# Proteins co-purifying with FLAG-tagged BAD from human HKE3 colon cancer cells

HKE3 is a derivative of the HCT116 colorectal cancer line that expresses only low, non-transforming levels of mutant KRAS G13D. FLAG-tagged BAD, a pro-apoptotic BH3-only member of the Bcl-2 family, was expressed in SILAC-labelled HKE3 cells and pulled down with anti-FLAG beads. The result was compared with a pull-down from cells given an empty vector. BAD is held inactive by 14-3-3 proteins when phosphorylated and promotes apoptosis by binding Bcl-xL when dephosphorylated.

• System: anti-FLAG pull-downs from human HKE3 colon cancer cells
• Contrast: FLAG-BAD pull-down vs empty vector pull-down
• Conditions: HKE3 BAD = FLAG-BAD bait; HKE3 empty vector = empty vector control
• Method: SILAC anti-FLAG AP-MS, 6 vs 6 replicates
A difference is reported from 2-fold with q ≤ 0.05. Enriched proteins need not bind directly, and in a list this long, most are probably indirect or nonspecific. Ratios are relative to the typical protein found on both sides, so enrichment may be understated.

Of 785 proteins tested, 152 were enriched.

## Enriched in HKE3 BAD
BAD (Bcl2-associated agonist of cell death) [Q92934]: 59x, q=2e-08; BCL2L1 (Bcl-2-like protein 1) [Q07817]: 24x, q=1e-06; PPP2R5E (Serine/threonine-protein phosphatase 2A 56 kDa regulatory subunit epsilon isoform) [Q16537]: 19x, q=9e-07; YWHAH (14-3-3 protein eta) [Q04917]: 17x, q=2e-08; YWHAE (14-3-3 protein epsilon) [P62258]: 15x, q=2e-08; YWHAG (14-3-3 protein gamma) [P61981]: 14x, q=5e-08; SCYL2 (SCY1-like protein 2) [Q6P3W7]: 13x, q=3e-05; YWHAZ (14-3-3 protein zeta/delta) [P63104]: 13x, q=4e-07; SFN (14-3-3 protein sigma) [P31947]: 13x, q=9e-08; IPO9 (Importin-9) [Q96P70]: 12x, q=0.0001; YWHAB (14-3-3 protein beta/alpha) [P31946]: 11x, q=6e-07; YWHAQ (14-3-3 protein theta) [P27348]: 11x, q=2e-07; SCFD1 (Sec1 family domain-containing protein 1) [Q8WVM8]: 11x, q=0.0003; SNCA (Alpha-synuclein) [P37840]: 11x, q=2e-07; PKP1 (Plakophilin-1) [Q13835]: 10x, q=1e-06; PPP2CA (Serine/threonine-protein phosphatase 2A catalytic subunit alpha isoform) [P67775]: 9.6x, q=3e-07; IPO7 (Importin-7) [O95373]: 9.6x, q=6e-05; PPP2R1B (Serine/threonine-protein phosphatase 2A 65 kDa regulatory subunit A beta isoform) [P30154]: 9.5x, q=4e-05; PRKAA1 (5'-AMP-activated protein kinase catalytic subunit alpha-1) [Q13131]: 9.4x, q=2e-07; SMN1 (Survival motor neuron protein) [Q16637]: 9.4x, q=2e-08; TIMM29 (Mitochondrial import inner membrane translocase subunit Tim29) [Q9BSF4]: 9.2x, q=0.002; SDC4 (Syndecan-4) [P31431]: 9.1x, q=0.0002; PPP2R1A (Serine/threonine-protein phosphatase 2A 65 kDa regulatory subunit A alpha isoform) [P30153]: 8.8x, q=4e-07; PPP2R5C (Serine/threonine-protein phosphatase 2A 56 kDa regulatory subunit gamma isoform) [Q13362]: 8.8x, q=7e-08; GEMIN8 (Gem-associated protein 8) [Q9NWZ8]: 8x, q=0.0002; PRKAG1/PRKAG2 (5'-AMP-activated protein kinase subunit gamma-1) [P54619]: 7.9x, q=0.0003; MCU (Calcium uniporter protein, mitochondrial) [Q8NE86]: 7.7x, q=0.0005.
ATAD3B (ATPase family AAA domain-containing protein 3B) [Q5T9A4]: 7.7x, q=4e-07; HOOK2 (Protein Hook homolog 2) [Q96ED9]: 6.7x, q=3e-05; PPM1G (Protein phosphatase 1G) [O15355]: 6.5x, q=0.0003; GEMIN6 (Gem-associated protein 6) [Q8WXD5]: 6.1x, q=1e-06; FBL (rRNA 2'-O-methyltransferase fibrillarin) [P22087]: 5.7x, q=0.02; GEMIN2 (Gem-associated protein 2) [O14893]: 5.6x, q=0.0002; CYC1 (Cytochrome c1, heme protein, mitochondrial) [P08574]: 5.5x, q=4e-08; DDX20 (Probable ATP-dependent RNA helicase DDX20) [Q9UHI6]: 5.5x, q=2e-05; PPP6C (Serine/threonine-protein phosphatase 6 catalytic subunit) [O00743]: 5.4x, q=1e-05; LYAR (Cell growth-regulating nucleolar protein) [Q9NX58]: 5.2x, q=2e-07; ZW10 (Centromere/kinetochore protein zw10 homolog) [O43264]: 5.2x, q=0.001; FHIP2A (FHF complex subunit HOOK interacting protein 2A) [Q5W0V3]: 4.9x, q=5e-07; KNL1 (Outer kinetochore KNL1 complex subunit KNL1) [Q8NG31]: 4.8x, q=0.0001; SLC25A12 (Electrogenic aspartate/glutamate antiporter SLC25A12, mitochondrial) [O75746]: 4.8x, q=4e-06; TTC27 (Tetratricopeptide repeat protein 27) [Q6P3X3]: 4.7x, q=0.0002; AGK (Acylglycerol kinase, mitochondrial) [Q53H12]: 4.7x, q=4e-06; HSPA8 (Heat shock cognate 71 kDa protein) [P11142]: 4.7x, q=3e-09; ERLIN2 (Erlin-2) [O94905]: 4.6x, q=0.0003; UQCR10 (Cytochrome b-c1 complex subunit 9) [Q9UDW1]: 4.5x, q=3e-07; ATAD3A (ATPase family AAA domain-containing protein 3A) [Q9NVI7]: 4.5x, q=4e-05; UQCRH (Cytochrome b-c1 complex subunit 6, mitochondrial) [P07919]: 4.3x, q=6e-06; PA2G4 (Proliferation-associated protein 2G4) [Q9UQ80]: 4.2x, q=0.0007; SLC25A3 (Solute carrier family 25 member 3) [Q00325]: 4.2x, q=2e-08; FAR1 (Fatty acyl-CoA reductase 1) [Q8WVX9]: 4.1x, q=3e-06; AKAP8L (A-kinase anchor protein 8-like) [Q9ULX6]: 4.1x, q=8e-07; DNAJC11 (DnaJ homolog subfamily C member 11) [Q9NVH1]: 4x, q=1e-05; HSPA6 (Heat shock 70 kDa protein 6) [P17066]: 4x, q=1e-06.
PRKACB (cAMP-dependent protein kinase catalytic subunit beta) [P22694]: 4x, q=7e-06; EPHA2 (Ephrin type-A receptor 2) [P29317]: 3.9x, q=7e-05; HACD3 (Very-long-chain (3R)-3-hydroxyacyl-CoA dehydratase 3) [Q9P035]: 3.9x, q=0.0001; SPTLC1 (Serine palmitoyltransferase 1) [O15269]: 3.9x, q=0.0003; ABCD3 (ATP-binding cassette sub-family D member 3) [P28288]: 3.9x, q=5e-07; SLC16A1 (Monocarboxylate transporter 1) [P53985]: 3.8x, q=1e-05; RCN1 (Reticulocalbin-1) [Q15293]: 3.7x, q=2e-06; TIMM10 (Mitochondrial import inner membrane translocase subunit Tim10) [P62072]: 3.7x, q=0.0005; SLC25A10 (Mitochondrial dicarboxylate carrier) [Q9UBX3]: 3.7x, q=4e-06; ERLIN1 (Erlin-1) [O75477]: 3.7x, q=5e-07; KRT8 (Keratin, type II cytoskeletal 8) [P05787]: 3.7x, q=7e-08; CAVIN1 (Caveolae-associated protein 1) [Q6NZI2]: 3.6x, q=0.0001; MTUS1 (Microtubule-associated tumor suppressor 1) [Q9ULD2]: 3.6x, q=0.004; CALU (Calumenin) [O43852]: 3.6x, q=1e-06; HSPD1 (60 kDa heat shock protein, mitochondrial) [P10809]: 3.6x, q=1e-07; HSPB1 (Heat shock protein beta-1) [P04792]: 3.6x, q=2e-06; SGPL1 (Sphingosine-1-phosphate lyase 1) [O95470]: 3.5x, q=4e-07; H1-4 (Histone H1.4) [P10412]: 3.5x, q=0.0002; AIFM1 (Apoptosis-inducing factor 1, mitochondrial) [O95831]: 3.4x, q=6e-05; CAD (Multifunctional protein CAD) [P27708]: 3.4x, q=5e-06; ESYT2 (Extended synaptotagmin-2) [A0FGR8]: 3.4x, q=6e-05; GLG1 (Golgi apparatus protein 1) [Q92896]: 3.3x, q=6e-06; PRKACA (cAMP-dependent protein kinase catalytic subunit alpha) [P17612]: 3.3x, q=1e-07; SLC27A4 (Long-chain fatty acid transport protein 4) [Q6P1M0]: 3.3x, q=0.001; ATP5MF (ATP synthase F(0) complex subunit f, mitochondrial) [P56134]: 3.3x, q=6e-07; ATP2A2 (Sarcoplasmic/endoplasmic reticulum calcium ATPase 2) [P16615]: 3.3x, q=3e-07; RNGTT (mRNA-capping enzyme) [O60942]: 3.2x, q=0.004.
SSR3 (Translocon-associated protein subunit gamma) [Q9UNL2]: 3.2x, q=8e-05; PDP1 ([Pyruvate dehydrogenase [acetyl-transferring]]-phosphatase 1, mitochondrial) [Q9P0J1]: 3.2x, q=0.001; RCN2 (Reticulocalbin-2) [Q14257]: 3.2x, q=9e-08; PRKAR1A (cAMP-dependent protein kinase type I-alpha regulatory subunit) [P10644]: 3.2x, q=6e-08; SLC25A11 (Mitochondrial 2-oxoglutarate/malate carrier protein) [Q02978]: 3.1x, q=3e-06; QPCTL (Glutaminyl-peptide cyclotransferase-like protein) [Q9NXS2]: 3.1x, q=1e-05; PRKDC (DNA-dependent protein kinase catalytic subunit) [P78527]: 3.1x, q=3e-07; CPT1A (Carnitine O-palmitoyltransferase 1, liver isoform) [P50416]: 3.1x, q=3e-06; PTDSS1 (Phosphatidylserine synthase 1) [P48651]: 3x, q=0.001; SLC25A6 (ADP/ATP translocase 3) [P12236]: 3x, q=2e-07; GCN1 (Stalled ribosome sensor GCN1) [Q92616]: 3x, q=0.0009; ATP5MK (ATP synthase F(0) complex subunit k, mitochondrial) [Q96IX5]: 3x, q=5e-06; SLC25A13 (Electrogenic aspartate/glutamate antiporter SLC25A13, mitochondrial) [Q9UJS0]: 3x, q=0.002; TMEM33 (Transmembrane protein 33) [P57088]: 2.9x, q=2e-05; CHP1 (Calcineurin B homologous protein 1) [Q99653]: 2.9x, q=0.001; RRP12 (RRP12-like protein) [Q5JTH9]: 2.9x, q=1e-06; ATP5F1A (ATP synthase F(1) complex subunit alpha, mitochondrial) [P25705]: 2.9x, q=2e-06; IPO5 (Importin-5) [O00410]: 2.9x, q=3e-05; TIMM50 (Mitochondrial import inner membrane translocase subunit TIM50) [Q3ZCQ8]: 2.9x, q=0.0002; TUBB6 (Tubulin beta-6 chain) [Q9BUF5]: 2.8x, q=0.003; HSD17B12 (Very-long-chain 3-oxoacyl-CoA reductase) [Q53GQ0]: 2.8x, q=2e-06; OSBPL8 (Oxysterol-binding protein-related protein 8) [Q9BZF1]: 2.8x, q=0.005; GAPDH (Glyceraldehyde-3-phosphate dehydrogenase) [P04406]: 2.8x, q=3e-06; FBXO2 (F-box only protein 2) [Q9UK22]: 2.8x, q=8e-05; HSPA1A (Heat shock 70 kDa protein 1A/1B) [P08107]: 2.7x, q=9e-06; SLC3A2 (Amino acid transporter heavy chain SLC3A2) [P08195]: 2.7x, q=2e-05; DPM1 (Dolichol-phosphate mannosyltransferase subunit 1) [O60762]: 2.7x, q=6e-06.
COPB1 (Coatomer subunit beta) [P53618]: 2.7x, q=2e-05; EMG1 (Ribosomal RNA small subunit methyltransferase NEP1) [Q92979]: 2.6x, q=0.04; TUBB4B (Tubulin beta-4B chain) [P68371]: 2.6x, q=4e-08; DDOST (Dolichyl-diphosphooligosaccharide--protein glycosyltransferase 48 kDa subunit) [P39656]: 2.6x, q=4e-06; TUBA4A (Tubulin alpha-4A chain) [P68366]: 2.6x, q=1e-07; LRRC59 (Leucine-rich repeat-containing protein 59) [Q96AG4]: 2.6x, q=2e-08; PPP2CB (Serine/threonine-protein phosphatase 2A catalytic subunit beta isoform) [P62714]: 2.6x, q=0.02; KRT18 (Keratin, type I cytoskeletal 18) [P05783]: 2.6x, q=1e-05; DNAJA1 (DnaJ homolog subfamily A member 1) [P31689]: 2.5x, q=1e-07; KPNB1 (Importin subunit beta-1) [Q14974]: 2.5x, q=0.001; AKAP11 (A-kinase anchor protein 11) [Q9UKA4]: 2.5x, q=0.0001; PHGDH (D-3-phosphoglycerate dehydrogenase) [O43175]: 2.5x, q=0.004; HADHA (Trifunctional enzyme subunit alpha, mitochondrial) [P40939]: 2.5x, q=4e-06; PLOD1 (Procollagen-lysine,2-oxoglutarate 5-dioxygenase 1) [Q02809]: 2.4x, q=2e-05; RPN2 (Dolichyl-diphosphooligosaccharide--protein glycosyltransferase subunit 2) [P04844]: 2.4x, q=0.008; FAT1 (Protocadherin Fat 1) [Q14517]: 2.4x, q=4e-06; SLC25A5 (ADP/ATP translocase 2) [P05141]: 2.4x, q=4e-07; TUBA1C (Tubulin alpha-1C chain) [Q9BQE3]: 2.4x, q=1e-07; TCP1 (T-complex protein 1 subunit alpha) [P17987]: 2.4x, q=2e-07; DNAJA2 (DnaJ homolog subfamily A member 2) [O60884]: 2.4x, q=3e-07; MTA2 (Metastasis-associated protein MTA2) [O94776]: 2.4x, q=0.001; KRT19 (Keratin, type I cytoskeletal 19) [P08727]: 2.4x, q=4e-05; ARHGAP21 (Rho GTPase-activating protein 21) [Q5T5U3]: 2.4x, q=6e-05; AFG3L2 (Mitochondrial inner membrane m-AAA protease component AFG3L2) [Q9Y4W6]: 2.3x, q=4e-06; NARS1 (Asparagine--tRNA ligase, cytoplasmic) [O43776]: 2.3x, q=0.005; SSR4 (Translocon-associated protein subunit delta) [P51571]: 2.3x, q=3e-05; LSM4 (U6 snRNA-associated Sm-like protein LSm4) [Q9Y4Z0]: 2.3x, q=0.0003.
ELOB (Elongin-B) [Q15370]: 2.3x, q=1e-05; DHCR24 (Delta(24)-sterol reductase) [Q15392]: 2.2x, q=0.0001; NOP14 (Nucleolar protein 14) [P78316]: 2.2x, q=0.0002; TMED10 (Transmembrane emp24 domain-containing protein 10) [P49755]: 2.2x, q=1e-05; XPO1 (Exportin-1) [O14980]: 2.2x, q=0.02; TRAM1 (Translocating chain-associated membrane protein 1) [Q15629]: 2.2x, q=0.0001; AP3S1 (AP-3 complex subunit sigma-1) [Q92572]: 2.2x, q=1e-05; SLC25A1 (Tricarboxylate transport protein, mitochondrial) [P53007]: 2.2x, q=1e-06; TBL2 (Transducin beta-like protein 2) [Q9Y4P3]: 2.1x, q=0.0004; TUBB4A (Tubulin beta-4A chain) [P04350]: 2.1x, q=0.001; SLC25A22 (Mitochondrial glutamate carrier 1) [Q9H936]: 2.1x, q=0.003; NDUFA4 (Cytochrome c oxidase subunit NDUFA4) [O00483]: 2.1x, q=0.0003; RPN1 (Dolichyl-diphosphooligosaccharide--protein glycosyltransferase subunit 1) [P04843]: 2.1x, q=0.0001; HNRNPF (Heterogeneous nuclear ribonucleoprotein F) [P52597]: 2.1x, q=2e-07; STRAP (Serine-threonine kinase receptor-associated protein) [Q9Y3F4]: 2x, q=6e-06; MOGS (Mannosyl-oligosaccharide glucosidase) [Q13724]: 2x, q=5e-06; TRIM28 (Transcription intermediary factor 1-beta) [Q13263]: 2x, q=1e-06.

Alongside the bait itself, Bcl-xL (BCL2L1) and all seven 14-3-3 isoforms are strongly enriched, matching BAD's two known binding states. Several protein phosphatase 2A subunits (PPP2CA, PPP2R1A, PPP2R1B, PPP2R5C, PPP2R5E) also co-purify, consistent with PP2A's role in dephosphorylating BAD. Mitochondrial and ER proteins such as MCU, ATAD3B and ATP2A2 are also enriched, so membrane-associated material may be carried along. The replicates include repeat MS runs of the same pull-downs, so there are fewer independent samples than replicate values.